**SAOUHSC_01602, Transcriptional regulator, putative, Staphylococcus aureus**

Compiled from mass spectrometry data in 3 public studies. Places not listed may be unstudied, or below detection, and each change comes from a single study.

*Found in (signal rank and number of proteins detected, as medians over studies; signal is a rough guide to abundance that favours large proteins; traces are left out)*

- cultured cells — rank 980 of 1600 (2 studies, 890 to 1100)

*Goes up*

- monensin-resistant mutant 1 vs susceptible parent strain, in Staphylococcus aureus USA300 JE2 strains grown in Mueller-Hinton broth: 1.3× (n=2)
- monensin-resistant mutant 2 vs susceptible parent strain, in Staphylococcus aureus USA300 JE2 strains grown in Mueller-Hinton broth: 1.4× (n=2)

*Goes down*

- monensin-resistant mutant 3 vs susceptible parent strain, in Staphylococcus aureus USA300 JE2 strains grown in Mueller-Hinton broth: 1.3× (n=2)